Rrp1 – Ribosomal RNA processing protein 1 homolog A in Mus musculus

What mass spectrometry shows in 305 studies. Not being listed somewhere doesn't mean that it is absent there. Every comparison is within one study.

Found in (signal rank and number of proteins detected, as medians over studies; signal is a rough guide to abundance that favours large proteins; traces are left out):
  leukemia stem cells: no. 640 of 6100 (2 studies, 230 to 1000)
  intestine: no. 820 of 7800 (2 studies, 780 to 860)
  pancreatic cancer cells: no. 930 of 7100 (1 study)
  pluripotent stem cells: no. 1000 of 7000 (1 study)
  blood myeloid cells: no. 1100 of 6000 (1 study)
  muscle stem cells: no. 1100 of 5900 (2 studies, 490 to 1700)
  mIMCD3 cells: no. 1100 of 5400 (1 study)
  embryo: no. 1100 of 5700 (1 study)
  BMA3.1A7 cells: no. 1200 of 5500 (1 study)
  gastruloids: no. 1100 of 5000 (1 study)
  granulosa cells: no. 900 of 3200 (1 study)
  small intestine: no. 1300 of 6900 (1 study)
  Ba/F3 cells: no. 1200 of 4900 (3 studies, 1100 to 1700)
  mammary tumor cells: no. 920 of 2700 (1 study)
  CD8+ T cells: no. 1500 of 6500 (14 studies, middle half 1300 to 2400)
  blood progenitor cells: no. 1600 of 8300 (1 study)
  neural stem cells: no. 1400 of 6000 (2 studies, 830 to 2000)
  embryonic stem cells: no. 1300 of 5000 (25 studies, middle half 1000 to 1800)
  hepatoma cells: no. 1800 of 8600 (1 study)
  Hepa 1-6 cells: no. 1500 of 6100 (2 studies, 1500 to 1600)
  Neuro-2a cells: no. 1700 of 6900 (3 studies, 1400 to 1800)
  head: no. 1500 of 5800 (1 study)
  B16-F10 cells: no. 1800 of 7400 (1 study)
  MH22a cells: no. 1700 of 6300 (1 study)
  MEF cells: no. 1500 of 5100 (1 study)
  pre-B cells: no. 1200 of 3100 (1 study)
  spinal cord stem cell cultures: no. 1600 of 4900 (1 study)
  blastocyst: no. 1500 of 4300 (4 studies, 1300 to 2400)
  lung adenocarcinoma cells: no. 1700 of 5500 (1 study)
  MutuDC cells: no. 1800 of 6400 (1 study)
  CLU177 cells: no. 1500 of 4100 (1 study)
  N9 microglia: no. 1800 of 6300 (1 study)
  NSC-34 cells: no. 1800 of 6300 (1 study)
  activated CD4+ T cells: no. 1600 of 4600 (2 studies, 1400 to 1700)
  ML-1 cells: no. 1900 of 7000 (1 study)
  activated B cells: no. 2000 of 7800 (2 studies, 1300 to 2800)
  preCFU-E bone marrow progenitors: no. 1600 of 4400 (1 study)
  cytotoxic T cells: no. 1900 of 6600 (5 studies, 1600 to 2100)
  T cells: no. 1800 of 6100 (3 studies, 1500 to 2800)
  skin fibroblasts: no. 1800 of 5400 (1 study)
  CD4+ T cells: no. 2000 of 6600 (8 studies, middle half 1400 to 2400)
  lymph node T cells: no. 2000 of 7000 (1 study)
  J774A.1 cells: no. 1900 of 5900 (1 study)
  iKras PDAC cells: no. 1800 of 5100 (1 study)
  LM3 cells: no. 1900 of 5800 (1 study)
  Pfa1 embryonic fibroblasts: no. 1300 of 2800 (1 study)
  KPK cells: no. 1600 of 3700 (1 study)
  spermatocytes: no. 2200 of 7000 (1 study)
  naive CD8+ T cells: no. 1800 of 4700 (2 studies)
  Hoxb8 progenitor cells: no. 1900 of 4800 (1 study)
  AML cells: no. 2000 of 5600 (1 study)
  Pfa1 cells: no. 1800 of 4100 (1 study)
  immortalized bone marrow-derived macrophages: no. 2000 of 5100 (3 studies, 380 to 2400)
  LLC cells: no. 2100 of 5500 (1 study)
  RAW264.7 cells: no. 2000 of 5300 (3 studies, 820 to 2500)
  somites: no. 2400 of 7500 (1 study)
  C2C12 cells: no. 2200 of 6100 (2 studies, 1200 to 3200)
  colon epithelium (Mus musculus with Citrobacter rodentium): no. 2200 of 6300 (1 study)
  hematopoietic progenitor cells: no. 2300 of 6600 (1 study)
  embryonic fibroblasts: no. 2300 of 6400 (20 studies, middle half 1800 to 2800)
  anterior presomitic mesoderm: no. 2500 of 7500 (1 study)
  IMG microglial cells: no. 2500 of 7700 (2 studies, 2100 to 2900)
  fibroblasts: no. 2300 of 6400 (2 studies, 1800 to 2800)
  mini-oocytes: no. 2300 of 6000 (1 study)
  renal proximal tubule cells: no. 1300 of 2000 (1 study)
  Th17 cells: no. 2000 of 4600 (2 studies, 1900 to 2100)
  CT26 cells: no. 1400 of 2100 (1 study)
  BV-2 cells: no. 2300 of 6200 (3 studies, 970 to 2600)
  naive CD4+ T cells: no. 1800 of 3800 (3 studies, 1800 to 2300)
  induced regulatory T cells: no. 1800 of 3800 (1 study)
  NIH-3T3 cells: no. 2200 of 5300 (6 studies, 1800 to 3700)
  kidney: no. 2700 of 7900 (5 studies, 1800 to 5700)
  marginal zone B cells: no. 2200 of 4900 (1 study)
  splenic marginal zone B cells: no. 2200 of 4900 (1 study)
  T-cell blasts: no. 2000 of 4100 (1 study)
  thymus: no. 2800 of 7800 (3 studies, 2500 to 2800)
  primary neurons: no. 3000 of 9200 (1 study)
  CGR8 cells: no. 2500 of 6000 (1 study)
  small intestine epithelium: no. 2200 of 4900 (1 study)
  spermatogonia: no. 2500 of 5900 (2 studies, 2300 to 2700)
  E0771 cells: no. 2500 of 6000 (1 study)
  B cells: no. 2500 of 6000 (3 studies, 1800 to 2600)
  spinal cord neural stem cells: no. 2400 of 5400 (1 study)
  cortical neurons: no. 2600 of 6000 (5 studies, 1800 to 4100)
  spleen B cells: no. 2600 of 5900 (2 studies, 2400 to 2800)
  spinal cord macrophages: no. 3100 of 8400 (1 study)
  Th2 cells: no. 2900 of 7200 (2 studies, 1200 to 4600)
  preMegE bone marrow progenitors: no. 2200 of 4200 (1 study)
  colon (Mus musculus with Citrobacter rodentium): no. 2400 of 4700 (1 study)
  posterior presomitic mesoderm: no. 3000 of 7400 (1 study)
  KP-1 cells: no. 2100 of 3600 (1 study)
  AML12 cells: no. 2300 of 4100 (3 studies, 2000 to 2500)
  primary myoblasts: no. 2600 of 5000 (2 studies, 1800 to 3300)
  cortex: no. 3000 of 6700 (1 study)
  hippocampus: no. 3100 of 7300 (3 studies, 2300 to 4600)
  testis: no. 3100 of 7200 (3 studies, 990 to 3900)
  pancreatic epithelial cells: no. 2700 of 5400 (1 study)
  RAW264.7 cells (Mus musculus with Streptococcus suis): no. 2000 of 2800 (1 study)
  immortalized macrophages: no. 2600 of 4900 (1 study)
  kidney glomerulus: no. 3500 of 8800 (1 study)
  mast cells: no. 3100 of 6600 (1 study)
  kidney medullary cells: no. 2500 of 4200 (1 study)
  ovary: no. 3200 of 6900 (2 studies, 2400 to 3900)
  stomach: no. 3400 of 7700 (2 studies, 1800 to 4900)
  B16 cells: no. 2900 of 5600 (1 study)
  colon epithelial cells: no. 3200 of 6800 (3 studies, 1800 to 3300)
  pancreatic cancer organoids: no. 2800 of 5100 (1 study)
  spleen: no. 3500 of 7800 (8 studies, middle half 2700 to 3900)
  bone marrow pro/pre-B cells: no. 2500 of 4200 (1 study)
  brain endothelial cells: no. 2800 of 5200 (2 studies, 1600 to 4100)
  lung tumor: no. 2700 of 4400 (1 study)
  microglia: no. 3400 of 7000 (5 studies, 960 to 4900)
  lineage-negative bone marrow cells: no. 2500 of 4000 (1 study)
  cortical neurons (Mus musculus with West Nile virus): no. 2800 of 4800 (1 study)
  bEnd.3 cells: no. 3000 of 5600 (1 study)
  MIN6 cells: no. 3100 of 5600 (2 studies, 1400 to 4700)
  retina: no. 3200 of 6100 (3 studies, 3000 to 3200)
  liver: no. 3400 of 6700 (22 studies, middle half 2800 to 5000)
  bone marrow-derived macrophages: no. 3300 of 6300 (6 studies, 1300 to 4000)
  tenocytes: no. 3300 of 6200 (1 study)
  intestinal organoids: no. 3000 of 5300 (2 studies, 2200 to 3900)
  hepatocytes: no. 3400 of 6600 (3 studies, 1500 to 3500)
  embryonic cerebral cortex: no. 3300 of 6200 (2 studies, 2800 to 3800)
  cancer-associated fibroblasts: no. 3100 of 5500 (1 study)
  activated splenocytes: no. 3000 of 5000 (1 study)
  diaphragm: no. 3300 of 6100 (1 study)
  γδT17 cells: no. 3300 of 6100 (1 study)
  embryo head: no. 3700 of 7400 (1 study)
  striatum: no. 3600 of 7000 (2 studies, 3100 to 4100)
  cortical cultures (Mus musculus with Human alphaherpesvirus 1): no. 2800 of 4100 (1 study)
  forebrain excitatory neurons: no. 3000 of 4700 (1 study)
  forebrain: no. 3800 of 7600 (1 study)
  cortical cultures: no. 2900 of 4200 (1 study)
  cortical GFP-negative cells: no. 3000 of 4700 (1 study)
  forearm bone: no. 3500 of 6400 (1 study)
  colon: no. 4200 of 8800 (3 studies, 3800 to 4600)
  intestinal epithelial cells: no. 3900 of 7300 (1 study)
  astrocytes: no. 3600 of 6100 (1 study)
  cortical astrocytes: no. 3700 of 6500 (1 study)
  natural killer cells: no. 3100 of 4600 (1 study)
  midbrain: no. 3300 of 5100 (1 study)
  peritoneal macrophages: no. 3900 of 6800 (1 study)
  pancreas: no. 4100 of 7400 (2 studies, 3900 to 4200)
  femur: no. 3700 of 6200 (1 study)
  round spermatids: no. 4100 of 7000 (1 study)
  hypothalamus: no. 4200 of 7100 (2 studies, 3800 to 4600)
  neural retina: no. 3600 of 5300 (1 study)
  liver sinusoidal endothelial cells: no. 4000 of 6500 (1 study)
  neocortex: no. 3600 of 5100 (1 study)
  visceral adipose tissue: no. 4800 of 8700 (1 study)
  cardiac outflow tract: no. 4000 of 6200 (1 study)
  pelvis: no. 4000 of 6100 (1 study)
  bone marrow inflammatory monocytes: no. 4200 of 6700 (1 study)
  brown adipose tissue: no. 4700 of 7900 (1 study)
  large intestine: no. 4500 of 7300 (1 study)
  prefrontal cortex: no. 4200 of 6400 (1 study)
  cerebellum: no. 4500 of 7000 (2 studies, 4400 to 4500)
  gonadal white adipocytes: no. 4700 of 7600 (1 study)
  paw skin: no. 4500 of 6900 (2 studies, 4100 to 5000)
  brain: no. 4800 of 7800 (5 studies, 1900 to 5600)
  cultured microglia: no. 4700 of 7000 (1 study)
  splenic red pulp macrophages: no. 4500 of 6400 (1 study)
  subcutaneous adipose tissue: no. 5200 of 8700 (1 study)
  pancreatic islets: no. 5400 of 8500 (2 studies, 5200 to 5700)
  glomeruli: no. 6100 of 9700 (1 study)
  thalamus: no. 6000 of 8800 (1 study)

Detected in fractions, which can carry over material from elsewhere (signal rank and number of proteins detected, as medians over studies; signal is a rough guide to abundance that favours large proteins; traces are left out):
  pluripotent stem cells, chromatin: no. 240 of 5600 (1 study)
  embryonic stem cells, acid-extracted histones: no. 150 of 1200 (1 study)
  embryonic stem cells, mitotic chromosomes: no. 240 of 3100 (1 study)
  leptotene/zygotene spermatocytes, chromatin: no. 250 of 1700 (1 study)
  embryonic stem cells, chromatin: no. 360 of 3400 (6 studies, 94 to 540)
  embryonic stem cells, nucleus: no. 510 of 4900 (2 studies, 460 to 550)
  early differentiated embryonic stem cells, chromatin: no. 670 of 4200 (1 study)
  epiblast stem cells, chromatin: no. 660 of 4000 (1 study)
  mesothelial cells, membranes: no. 1100 of 3700 (1 study)
  liver, nuclear extract: no. 1900 of 6500 (1 study)

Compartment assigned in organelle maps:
  nucleus, non-chromatin: E14TG2a cells
  nucleus: liver

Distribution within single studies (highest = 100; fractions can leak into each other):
  blastocyst 100, morula 74, 8-cell embryo 58, 4-cell embryo 27, down to late 2-cell embryo 26
  BV-2 cells 100, microglia 27, cultured microglia 15
  fractions of 4T1 cells: 2800 g pellet 100, small extracellular vesicles 62, blebbisomes 60, large extracellular vesicles 45

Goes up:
  LPS + IL-4 stimulation vs naive — primary B cells from mouse lymph nodes, activated in culture — 2.9× (n=3)
  activated vs naive — primary B cells from mouse lymph nodes — 3.4× (n=3)
  anti-CD40 + IL-4 (40 h) vs naive — B cells purified from lymph nodes of adult C57BL/6 mice — 3.2× (n=3)
  anti-IgM (40 h) vs naive — B cells purified from lymph nodes of adult C57BL/6 mice — 1.6× (n=3)
  anti-IgM + anti-CD40 (40 h) vs naive — B cells purified from lymph nodes of adult C57BL/6 mice — 1.7× (n=3)
  anti-IgM + anti-CD40 + IL-4 (40 h) vs naive — B cells purified from lymph nodes of adult C57BL/6 mice — 1.9× (n=3)
  anti-IgM + IL-4 (40 h) vs naive — B cells purified from lymph nodes of adult C57BL/6 mice — 2.2× (n=3)
  blastocyst vs full-grown oocyte — blastocysts from C57BL/6J female x PWK/PhJ male mice, cultured in vitro from 8-cell embryos vs full-grown oocytes of C57BL/6J female mice — quantified only in Blastocyst (n=2)
  CD3/CD28 activation for 24 h vs non-stimulated, empty vector — primary CD4+ T cells from mice transduced with an empty vector — 1.8× (n=4)
  CD3/CD28 activation for 48 h vs non-stimulated, empty vector — primary CD4+ T cells from mice transduced with an empty vector — 1.9× (n=4)
  CD3/CD28 stimulation for 48 h vs not stimulated, Foxk1 knockout — CD8+ T cells from wild-type mice — 2.2× (n=4)
  wild-type C. rodentium-attached cells (6 dpi) vs uninfected — EpCAM+ colonic epithelial cells sorted from distal colon of C57BL/6 mice — 1.6× (n=3)
  CRM12 C. rodentium-attached cells (6 dpi) vs uninfected — EpCAM+ colonic epithelial cells sorted from distal colon of C57BL/6 mice — 1.9× (n=3)
  ZNG1 mutant vs wild type, both with Beng50 — cultured mouse cells with mutant ZNG1 vs cultured mouse cells with wild-type ZNG1 — 1.6× (n=4)
  Lonp1 siRNA knockdown vs non-targeting siRNA, both in Clpp knockout cells — immortalized mouse embryonic fibroblasts — 1.5× (n=3)
  hypoxia (2% O2, 48 h) vs normoxia (20% O2) — mouse E14 embryonic stem cells cultured without feeders — 1.7× (n=2)
  wild-type LSD1 rescue vs Lsd1 knockout — mouse CCE embryonic stem cells — 1.3× (n=4)
  catalytic-mutant LSD1 (A540E/K662A) rescue vs Lsd1 knockout — mouse CCE embryonic stem cells — 1.4× (n=4)
  Kras G12D induction (doxycycline 24 h) vs uninduced — RNA-crosslinked protein interface fraction (OOPS) of mouse iKras pancreatic ductal adenocarcinoma cells — 1.7× (n=6)
  LPS (6 h) vs untreated, in MARCKS knockout cells — immortalized mouse macrophages with CRISPR MARCKS knockout — 1.5× (n=3)
  LPS (24 h) vs untreated, in MARCKS knockout cells — immortalized mouse macrophages with CRISPR MARCKS knockout — 1.6× (n=3)
  wild-type Citrobacter rodentium infection vs uninfected — intestinal epithelial cells isolated from the colon of mice — 2.3× (n=2)
  late 2-cell embryo vs late 1-cell embryo — mouse oocytes and preimplantation embryos — quantified only in late 2-cell (n=3)
  liver-specific Lonp1 knockout vs wild type — liver of mice — 1.7× (n=3)
  24 h activation with anti-CD3/CD28 vs resting, young mice — naive CD4+ T cells purified from spleens of mice — 3.3× (n=3)
  cycloheximide vs control — mouse NIH/3T3 fibroblasts — 1.5× (n=4)
  round spermatids vs late diplotene spermatocytes — sorted male germ cells from mouse testis — 1.6× (n=3)

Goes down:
  rapamycin vs no rapamycin, both with anti-IgM + anti-CD40 + IL-4 — primary B cells from mouse lymph nodes, activated in culture — 1.6× (n=3)
  MYCi361 vs untreated, both activated — primary B cells from mouse lymph nodes — 1.7× (n=3)
  quizartinib (24 h) vs untreated — mouse Ba/F3 cells expressing FLT3-ITD with the insertion in the juxtamembrane domain — 2.4× (n=4)
  quizartinib (24 h) vs untreated — mouse Ba/F3 cells expressing FLT3-ITD with the insertion in the tyrosine kinase domain — 4.1× (n=4)
  midostaurin (100 nM, 24 h) vs untreated — subcellular fractions of mouse Ba/F3 cells expressing FLT3-ITD in the juxtamembrane domain — 1.7× (n=3)
  C. rodentium-attached vs non-attached cells, wild-type infection at 6 dpi — EpCAM+ colonic epithelial cells sorted from distal colon of C57BL/6 mice — 1.7× (n=3)
  C. rodentium-attached vs non-attached cells, CRM12 infection at 6 dpi — EpCAM+ colonic epithelial cells sorted from distal colon of C57BL/6 mice — 1.5× (n=3)
  cycloheximide vs none, during 4.5 h anti-CD3 restimulation, wild type — in vitro activated cytotoxic T lymphocytes from mouse, maintained in IL-2 — 1.6× (n=4)
  oxaliplatin (50 uM, 48 h) vs vehicle — cultured dorsal root ganglion explants of adult wild-type mice — 2× (n=4)
  oxaliplatin (25 uM, 48 h) vs vehicle — cultured dorsal root ganglion explants of adult wild-type mice — 1.8× (n=4)
  2i + LIF medium vs serum + LIF medium — chromatin purified by SPACE from 46C mouse embryonic stem cells — 1.6× (n=2)
  Lsd1 knockout vs wild type — mouse CCE embryonic stem cells — 1.4× (n=4)
  day 4 neutrophils vs day 0 progenitors, control cells — neutrophils differentiated from mouse Hoxb8 cells for 4 days vs mouse Hoxb8 cell-derived progenitors, before differentiation — 4.1× (n=3)
  differentiated enterocyte-like state (Wnt inhibition with IWP-2) vs crypt-like state (Wnt stimulation with CHIR99021) — mini-gut organoids grown from mouse Lgr5+ intestinal stem cells in Matrigel — 2.4× (n=3)
  differentiated (Wnt inhibition, IWP-2) vs crypt-like (Wnt stimulation, CHIR99021) — mini-gut organoids grown in Matrigel from mouse Lgr5+ intestinal stem cells — 2.4× (n=3)
  postnatal day 1 vs embryonic day 15.5, wild type — whole lenses of postnatal day 1 C57BL/6J mice vs whole lenses of embryonic day 15.5 C57BL/6J mice — 2.1× (n=3)
  Neisseria OMVs (50 µg/mL, 24 h) vs PBS — mouse macrophages in culture — 3× (n=3)
  valinomycin with oleic acid vs valinomycin alone — mouse NIH-3T3 fibroblasts — 21× (n=3)
  postnatal day 5 vs day 2 — oocytes isolated from mouse ovaries — 1.9× (n=6)
  postnatal day 10 vs day 5 — oocytes isolated from mouse ovaries — 1.7× (n=6)
  ERK inhibitor (24 h) vs DMSO — primary myoblasts isolated from mouse gastrocnemius muscle and expanded in culture — 2× (n=3)

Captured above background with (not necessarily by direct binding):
  flow-sorted mitotic chromosomes vs mitotic lysate pellet — mitotic lysate pellet of metaphase-arrested mouse E14Tg2a embryonic stem cells — 5.7× (n=3)

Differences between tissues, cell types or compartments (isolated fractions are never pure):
  kidney vs brain — Mus musculus — 1.6× higher (n=2)
  kidney vs liver, ZT4 — Mus musculus nuclear extract — 1.6× lower (n=3)
  lung vs liver, ZT7 — Mus musculus nuclear extract — 1.9× lower (n=3)
  preCFU-E vs preMegE, both wild type — Mus musculus — 2× higher (n=3)
  exosomes vs parental cell lysate — Mus musculus T-cell blasts — 6.6× lower (n=3)

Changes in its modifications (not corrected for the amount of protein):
  S438 phosphorylation (P56183): quizartinib (24 h) vs untreated — mouse Ba/F3 cells expressing FLT3-ITD with the insertion in the juxtamembrane domain — 1.6× lower (n=4)
  S439 phosphorylation (P56183): pilocarpine-induced status epilepticus vs mock treatment, both 4 h after, diazepam given to both — hippocampus of adult male C57BL/6N mice — 1.3× lower (n=4)
  S439 phosphorylation (P56183): pilocarpine-induced status epilepticus vs mock treatment, both 24 h after, diazepam given to both — hippocampus of adult male C57BL/6N mice — 1.4× higher (n=4)
  S440 phosphorylation (P56183): pilocarpine-induced status epilepticus vs mock treatment, both 24 h after, diazepam given to both — hippocampus of adult male C57BL/6N mice — 1.4× higher (n=4)
  S489 phosphorylation (P56183): 4OHT induction of cRAF-ErT2 (2 h) vs non-induced, both with DMSO — Erk1-knockout, Erk2-null mouse embryonic stem cells expressing analogue-sensitive Erk2 Q103A and inducible cRAF-ErT2 — 2.5× higher (n=3)
  S489 phosphorylation (P56183): 1-NM-PP1 vs DMSO pretreatment, both with 4OHT induction — Erk1-knockout, Erk2-null mouse embryonic stem cells expressing analogue-sensitive Erk2 Q103A and inducible cRAF-ErT2 — 3× lower (n=3)
  T319 phosphorylation (P56183): HBSS starvation (1 h) vs fed DMEM, in ULK1-re-expressing cells — ULK1/ULK2 double knockout mouse embryonic fibroblasts — 2.6× lower (n=5)
  T319 phosphorylation (P56183): 72 h of epiblast-like cell induction vs untreated — mouse embryonic stem cells (E14TG2a) differentiated towards epiblast-like cells — 5.9× higher (n=4)